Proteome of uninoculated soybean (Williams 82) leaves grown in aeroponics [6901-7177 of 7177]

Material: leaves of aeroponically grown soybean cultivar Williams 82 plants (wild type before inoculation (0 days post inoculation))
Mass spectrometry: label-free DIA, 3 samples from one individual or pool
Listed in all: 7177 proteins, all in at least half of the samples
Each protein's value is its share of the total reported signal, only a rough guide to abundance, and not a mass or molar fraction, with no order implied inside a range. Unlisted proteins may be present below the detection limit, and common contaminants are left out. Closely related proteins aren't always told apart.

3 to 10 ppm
A0A0R0F8K2, Uncharacterized protein
A0A0R0FL39, FKBP12-interacting protein of 37 kDa
A0A0R0G052, Core-2/I-branching beta-1,6-N-acetylglucosaminyltransferase family protein
A0A0R0GGJ8, Calcium permeable stress-gated cation channel 1
A0A0R0GQW5, DNA-directed RNA polymerase subunit beta
A0A0R0GWV8, Pectin acetylesterase
A0A0R0HEY5, Uncharacterized protein
A0A0R0I6J8, S1 motif domain-containing protein
A0A0R0I9T4, C2 domain-containing protein
A0A0R0IC55, 2-phosphoglycerate kinase
A0A0R0IQ79, Rab-GAP TBC domain-containing protein
A0A0R0IZ11, LsmAD domain-containing protein
A0A0R0J670, 5'-3' exonuclease domain-containing protein
A0A0R0J6J1, Post-GPI attachment to proteins factor 3
A0A0R0JMU7, PGG domain-containing protein
A0A0R0JXN0, RNA cytidine acetyltransferase
A0A0R0K2S5, AMP-dependent synthetase/ligase domain-containing protein
A0A0R0KDM0, Homeodomain/HOMEOBOX transcription factor
A0A0R0KHI1, Ufm1-specific protease
A0A0R0KIZ5, Sec39 domain-containing protein
A0A0R0KPW5, NAD-dependent epimerase/dehydratase domain-containing protein
A0A0R0KZG6, J domain-containing protein
A0A0R0LF50, Symplekin
B9A7M2, Autophagy-related protein
C6T070, Mediator of RNA polymerase II transcription subunit 18
C6T8D3, CSN8/PSMD8/EIF3K domain-containing protein
C6TC47, Uncharacterized protein
C6TID0, Phosphoglycerate mutase-like protein 4
GLYMA_01G008600, SKI-interacting protein SKIP SNW domain-containing protein
GLYMA_02G224300, Thioesterase domain-containing protein
GLYMA_02G298300, ABC-type xenobiotic transporter
GLYMA_04G002700, Uncharacterized protein
GLYMA_05G011600, Protein kinase domain-containing protein
GLYMA_05G025400, Fucosyltransferase
GLYMA_06G283600, Methyltransferase domain-containing protein
GLYMA_08G093500, Purple acid phosphatase
GLYMA_08G104200, REF/SRPP-like protein
GLYMA_08G221300, F-box domain-containing protein
GLYMA_11G022200, Homeobox domain-containing protein
GLYMA_11G198300, Uncharacterized protein
GLYMA_13G116000, FYVE-type domain-containing protein
GLYMA_13G193700, BZIP transcription factor
GLYMA_13G254900, Heat shock 70 kDa protein, mitochondrial
GLYMA_16G080800, Protein yippee-like
GLYMA_16G106500, Uncharacterized protein
GLYMA_17G022300, Chromatin structure-remodeling complex protein SYD
GLYMA_17G062900, Afadin-and alpha-actinin-binding protein
GLYMA_17G259200, Vacuolar protein sorting-associated protein 35
GLYMA_18G050600, Uncharacterized protein
GLYMA_19G055500, Peptidyl serine alpha-galactosyltransferase
GLYMA_19G151500, Coiled-coil domain-containing protein 115
GSTL1, Lambda class glutathione S-transferase
I1J903, DA-related 1 protein 1
I1JDT8, ACT domain-containing protein ACR
I1JEZ2, Eukaryotic translation initiation factor 2A
I1JG59, J domain-containing protein
I1JXS6, EF-hand domain-containing protein
I1K1U8, Arf-GAP domain-containing protein
I1K4T1, Mediator of RNA polymerase II transcription subunit 28
I1K5I4, Vacuolar iron transporter 1
I1KIX7, CRM domain-containing protein
I1KL23, Armadillo repeat-containing protein 6
I1KMR2, Protein high chlorophyll fluorescent 107
I1KU43, mRNA decay factor PAT1 domain-containing protein
I1KUB0, Ubiquinol-cytochrome c chaperone domain-containing protein
I1KWN1, Brix domain-containing protein
I1L653, Trafficking protein particle complex subunit 2-like protein
I1L6R2, Homeodomain/HOMEOBOX transcription factor
I1L8I1, 3-oxoacyl-[acyl-carrier-protein] synthase
I1LF96, RING-type E3 ubiquitin transferase
I1LMQ2, Arginyl-tRNA--protein transferase
I1M1Z0, tRNA (adenine(58)-N(1))-methyltransferase
I1MSH6, PCI domain-containing protein
I1NCY8, Peroxisomal nicotinamide adenine dinucleotide carrier
K7KJ81, Glycosyl hydrolase family 13 catalytic domain-containing protein
K7LCK9, Cation chloride cotransporter
K7MVW7, BAH domain-containing protein
LOC100305865, Phytocyanin domain-containing protein
LOC100305900, Pectinesterase inhibitor domain-containing protein
LOC100499864, HTH cro/C1-type domain-containing protein
LOC100775728, Protein NDH-DEPENDENT CYCLIC ELECTRON FLOW 5
LOC100776396, Uncharacterized protein
LOC100776569, 1-deoxy-D-xylulose-5-phosphate synthase
LOC100777383, t-SNARE coiled-coil homology domain-containing protein
LOC100777558, cinnamyl-alcohol dehydrogenase
LOC100777588, GTPase Der
LOC100777623, Cytochrome P450 monooxygenase
LOC100778117, CBS domain-containing protein
LOC100778533, RRM domain-containing protein
LOC100779702, Glycosyltransferase
LOC100780202, AP-4 complex subunit epsilon
LOC100780408, Pentacotripeptide-repeat region of PRORP domain-containing protein
LOC100780462, Actin-related protein 3
LOC100781296, TCP domain-containing protein
LOC100781314, Tr-type G domain-containing protein
LOC100781684, NADP-dependent oxidoreductase domain-containing protein
LOC100783319, Nudix hydrolase domain-containing protein
LOC100786239, DML1/Misato tubulin domain-containing protein
LOC100786966, Protein kinase domain-containing protein
LOC100787345, Uncharacterized protein
LOC100788032, DEAD-box ATP-dependent RNA helicase 8
LOC100788576, Uncharacterized protein
LOC100789869, phosphoserine phosphatase
LOC100789878, Peroxin-5
LOC100791439, L-gulonolactone oxidase
LOC100791604, methenyltetrahydrofolate cyclohydrolase
LOC100791830, isoleucine--tRNA ligase
LOC100793201, FACT complex subunit
LOC100794091, ACB domain-containing protein
LOC100794175, Myb-like domain-containing protein
LOC100795376, UPF3 domain-containing protein
LOC100797072, Uncharacterized protein
LOC100797162, Pentacotripeptide-repeat region of PRORP domain-containing protein
LOC100797258, Ras-related protein RABA2a
LOC100798962, HP domain-containing protein
LOC100799549, CRAL-TRIO domain-containing protein
LOC100800174, Peptidase A1 domain-containing protein
LOC100800422, Uncharacterized protein
LOC100801967, non-specific serine/threonine protein kinase
LOC100803122, CYTH domain-containing protein
LOC100803396, GrpE protein homolog
LOC100803441, GYF domain-containing protein
LOC100803793, Protein transport protein SEC23
LOC100804582, Pentacotripeptide-repeat region of PRORP domain-containing protein
LOC100804923, Uncharacterized protein
LOC100804935, Glycosyltransferase
LOC100805703, GTP-binding protein OBGC2
LOC100805993, Cation/H+ exchanger domain-containing protein
LOC100806232, Uncharacterized protein
LOC100806748, Alpha-mannosidase
LOC100807296, Protein FAR1-RELATED SEQUENCE
LOC100807463, Serine aminopeptidase S33 domain-containing protein
LOC100807717, Uncharacterized protein
LOC100807932, Pentacotripeptide-repeat region of PRORP domain-containing protein
LOC100807956, VWFA domain-containing protein
LOC100808814, tRNA dimethylallyltransferase
LOC100809155, RNase III domain-containing protein
LOC100809908, Cleavage stimulation factor 50 kDa subunit
LOC100810985, Beta-glucosidase
LOC100812353, Protein INVOLVED IN DE NOVO 2
LOC100812354, Cystathionine beta-lyase
LOC100812574, CW7
LOC100812719, EGF-like domain-containing protein
LOC100812754, Sm domain-containing protein
LOC100813407, Enoyl reductase (ER) domain-containing protein
LOC100813518, Large ribosomal subunit protein uL2 RNA-binding domain-containing protein
LOC100813544, Filament-like plant protein 4
LOC100813654, ABC transporter domain-containing protein
LOC100813899, xyloglucan 6-xylosyltransferase
LOC100814240, Protein SCAR
LOC100814618, Uncharacterized protein
LOC100814667, ABC transporter B family member 1
LOC100815033, Tobamovirus multiplication protein 2A
LOC100816329, Uncharacterized protein
LOC100816478, Major facilitator superfamily (MFS) profile domain-containing protein
LOC100816956, NADH dehydrogenase [ubiquinone] 1 alpha subcomplex assembly factor 3
LOC100817796, O-fucosyltransferase family protein
LOC100818528, LisH domain-containing protein
LOC100818650, Plus3 domain-containing protein
LOC100819675, Pectinesterase inhibitor domain-containing protein
LOC112997608, Cysteine-rich receptor-like protein kinase 2
sf3'h1, Flavonoid 3'-hydroxylase
TCHQD1, TCHQD class glutathione S-transferase
WBb76L15.7, WBb76L15.7 protein

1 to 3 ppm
A0A0R0ESP4, GHMP kinase C-terminal domain-containing protein
A0A0R0F5E2, Telomere length regulation protein conserved domain-containing protein
A0A0R0F651, Spindle assembly checkpoint component MAD1
A0A0R0FSS6, Aberrant root formation protein 4
A0A0R0FZH4, C2H2-type domain-containing protein
A0A0R0G6T5, J domain-containing protein
A0A0R0I3Q5, Kinesin-like protein
A0A0R0IHT7, FYVE-type domain-containing protein
A0A0R0IJ30, Protein CHROMATIN REMODELING 4
A0A0R0INF0, Calmodulin-binding protein
A0A0R0ITB8, Neprosin domain-containing protein
A0A0R0J121, Amine oxidase domain-containing protein
A0A0R0J6P6, Chlororespiratory reduction 42
A0A0R0JLB2, Globin family profile domain-containing protein
A0A0R0K731, DUF4057 domain-containing protein
A0A0R0K7M9, Formin-like protein
A0A0R0LGZ7, Protein kinase domain-containing protein
A0A0R4J301, Endoglucanase
A0A0R4J4G5, AIG1-type G domain-containing protein
A0A0R4J5C8, Protein kinase domain-containing protein
A0A368UI73, MATH domain-containing protein
ATG3A, Autophagy-related protein 3
C6SY05, Uncharacterized protein
DGD2, Digalactosyldiacylglycerol synthase 2, chloroplastic
GASA9, Snakin-1
GLYMA_03G194800, AB hydrolase-1 domain-containing protein
GLYMA_08G130900, Paramyosin
GLYMA_08G238000, AIG1-type G domain-containing protein
GLYMA_09G206500, RBR-type E3 ubiquitin transferase
GLYMA_11G106400, Peptidyl-prolyl cis-trans isomerase
GLYMA_11G163000, Small ribosomal subunit protein mS29
GLYMA_12G035900, 2-(3-amino-3-carboxypropyl)histidine synthase subunit 1
GLYMA_13G070500, BAH domain-containing protein
GLYMA_13G119000, Uncharacterized protein
GLYMA_13G244300, Katanin p80 subunit C-terminal domain-containing protein
GLYMA_14G200200, WRKY domain-containing protein
GLYMA_14G214700, Protein kinase domain-containing protein
GLYMA_15G167100, FPL domain-containing protein
GLYMA_16G036900, Large ribosomal subunit protein bL25 L25 domain-containing protein
GLYMA_17G225700, cytokinin dehydrogenase
GLYMA_19G004700, DUF3730 domain-containing protein
GLYMA_19G206000, Uncharacterized protein
GLYMA_20G139900, Cysteine-rich receptor-like protein kinase 10
I1J7C0, AUGMIN subunit 7
I1JG49, HTH myb-type domain-containing protein
I1JZ21, Dolichyl-diphosphooligosaccharide--protein glycosyltransferase subunit KCP2
I1K7T6, Phospholipid/glycerol acyltransferase domain-containing protein
I1KCJ9, Protein farnesyltransferase subunit beta
I1KM60, STAS domain-containing protein
I1KM88, Lecithin-cholesterol acyltransferase-like 4
I1LCY6, PUM-HD domain-containing protein
I1M4P9, Enoyl-[acyl-carrier-protein] reductase, mitochondrial
I1MRS5, DNA replication licensing factor MCM2
IQD20, DUF4005 domain-containing protein
K7L940, RNA-binding protein
LHP1-1, Chromo domain-containing protein
LOC100305642, Ras-related protein Rab7
LOC100306376, Nucleolar protein 10
LOC100499959, 50S ribosomal protein L31
LOC100526958, Selenoprotein K
LOC100527170, CCHC-type domain-containing protein
LOC100527219, acid phosphatase
LOC100775793, TOG domain-containing protein
LOC100778906, Uncharacterized protein
LOC100780436, BAH domain-containing protein
LOC100781544, RNA polymerase II subunit 5-mediating protein homolog
LOC100781668, RNA helicase
LOC100782945, Water stress and hypersensitive response domain-containing protein
LOC100784181, AAA+ ATPase domain-containing protein
LOC100785666, Peptidase M20 dimerisation domain-containing protein
LOC100793418, J domain-containing protein
LOC100794356, GPI transamidase component PIG-T
LOC100794767, Carbohydrate kinase PfkB domain-containing protein
LOC100795174, Nuclear nucleic acid-binding protein C1D
LOC100795668, Carboxypeptidase
LOC100797095, Protein kinase domain-containing protein
LOC100797199, SAM domain-containing protein
LOC100797588, Mediator of RNA polymerase II transcription subunit 14
LOC100798748, DUF7894 domain-containing protein
LOC100798825, Pentacotripeptide-repeat region of PRORP domain-containing protein
LOC100798931, Uncharacterized protein
LOC100798940, Factor of DNA methylation 1-5/IDN2 domain-containing protein
LOC100802433, TFIIE beta domain-containing protein
LOC100803087, Cytochrome c domain-containing protein
LOC100804180, Protein kinase domain-containing protein
LOC100804500, Protein kinase domain-containing protein
LOC100805560, Beta-amylase
LOC100808432, AT-hook motif nuclear-localized protein
LOC100808583, RRM domain-containing protein
LOC100808779, AB hydrolase-1 domain-containing protein
LOC100808820, Bet v I/Major latex protein domain-containing protein
LOC100808863, Cytochrome b561 and DOMON domain-containing protein
LOC100810592, Macro domain-containing protein
LOC100811336, 40S ribosomal protein S4
LOC100811623, MPN domain-containing protein
LOC100811678, BAT2 N-terminal domain-containing protein
LOC100811757, FAD-binding domain-containing protein
LOC100812031, alpha,alpha-trehalose-phosphate synthase (UDP-forming)
LOC100812902, Protein WEAK CHLOROPLAST MOVEMENT UNDER BLUE LIGHT 1
LOC100813102, Phosphoglycerate mutase
LOC100813542, Uncharacterized protein
LOC100815282, glucan endo-1,3-beta-D-glucosidase
LOC100815598, COP1-interacting protein 7
LOC100815731, Uncharacterized protein
LOC100818509, UDP-glucose 4-epimerase
LOC100819765, Cytokinin riboside 5'-monophosphate phosphoribohydrolase
LOC100820600, Small ribosomal subunit protein uS15c
MYB143, Isoflavonoid regulator
P28583, Calcium-dependent protein kinase SK5
WBb98N11.19, WBb98N11.19 protein

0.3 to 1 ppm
LOC100791662, Carnosine N-methyltransferase
LOC100798100, Methyltransferase-like protein 1
LOC100811021, Bromo domain-containing protein